== TMX1, Thioredoxin domain-containing protein, Cavia porcellus [A0A286Y529] ==

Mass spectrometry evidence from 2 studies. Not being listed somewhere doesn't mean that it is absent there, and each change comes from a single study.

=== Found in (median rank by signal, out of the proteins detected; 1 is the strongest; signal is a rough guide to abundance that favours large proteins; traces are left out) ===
- retina: no. 1700 of 6600 (1 study)
- choroid: no. 2300 of 6700 (1 study)
- sclera: no. 2400 of 6100 (1 study)

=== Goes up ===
- left ventricle free wall of guinea pig hearts | aortic constriction plus isoproterenol heart failure vs sham control | 1.3-fold (n=4)